== Solute carrier family 2, facilitated glucose transporter member 12 (Slc2a12) in Mus musculus [Q8BFW9] ==

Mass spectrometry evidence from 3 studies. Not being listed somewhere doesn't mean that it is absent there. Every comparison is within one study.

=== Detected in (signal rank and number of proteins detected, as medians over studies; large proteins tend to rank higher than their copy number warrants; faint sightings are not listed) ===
- kidney glomerulus | rank 5000 of 8800 (1 study)
- brain endothelial cells | rank 5000 of 7200 (1 study)

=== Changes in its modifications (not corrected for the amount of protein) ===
- T439 O-GalNAc glycosylation (Q8BFW9): submandibular gland of six-month-old female mice; Galnt3 knockout vs wild type: 2.3-fold lower (n=2)
- T439 O-GalNAc glycosylation (Q8BFW9): submandibular gland of six-month-old male mice; Galnt3 knockout vs wild type: 1.9-fold lower (n=2)